A0A140VJL6 – Isoamyl acetate-hydrolyzing esterase 1 homolog in Homo sapiens

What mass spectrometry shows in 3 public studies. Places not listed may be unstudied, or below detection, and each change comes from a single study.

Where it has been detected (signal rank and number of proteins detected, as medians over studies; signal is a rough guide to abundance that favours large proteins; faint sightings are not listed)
* coronary artery smooth muscle cells; rank 1800 of 3800 (1 study)
* T24 cells; rank 2400 of 5700 (1 study)
* neutrophils; rank 1600 of 2500 (1 study)